== Chlorocebus sabaeus Actin-related protein 2/3 complex subunit 4 (ARPC4) [A0A0D9RDV7] ==

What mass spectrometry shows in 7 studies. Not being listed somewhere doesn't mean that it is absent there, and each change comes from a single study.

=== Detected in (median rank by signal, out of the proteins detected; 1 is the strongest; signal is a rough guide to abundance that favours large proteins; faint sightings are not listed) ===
COS-7 cells	#180 of 7900 (1 study)
Vero E6 cells	#570 of 5100 (2 studies, 430 to 700)
Vero E6 cells (Chlorocebus sabaeus with Severe acute respiratory syndrome coronavirus 2)	#630 of 2900 (6 studies, 410 to 1200)